**atp5a1, ATP synthase subunit alpha, Mesocricetus auratus**

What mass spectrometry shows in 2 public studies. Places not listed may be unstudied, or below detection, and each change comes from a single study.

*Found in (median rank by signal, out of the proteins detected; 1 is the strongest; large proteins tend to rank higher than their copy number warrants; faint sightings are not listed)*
BHK-21 cells  no. 7 of 7000 (1 study)
inferior colliculus  no. 8 of 5000 (1 study)

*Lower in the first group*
4 °C cold exposure vs 37 °C — hamster BHK-21 fibroblast cells — 1.6x (n=4)